## Armc12 – Armadillo repeat containing 12 in Rattus norvegicus [B0BNC7]

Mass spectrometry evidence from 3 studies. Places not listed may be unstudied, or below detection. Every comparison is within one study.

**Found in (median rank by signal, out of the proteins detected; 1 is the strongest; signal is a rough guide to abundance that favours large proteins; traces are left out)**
  spermatids — #560 of 4200 (1 study)
  spermatocytes — #680 of 4300 (1 study)
  testis — #1400 of 4400 (2 studies, 860 to 1900)
  Sertoli cells — #2500 of 4400 (1 study)

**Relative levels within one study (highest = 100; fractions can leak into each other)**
  testis 100

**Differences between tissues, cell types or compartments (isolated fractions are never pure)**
  Rattus norvegicus | testis vs kidney | quantified only in testis (n=4)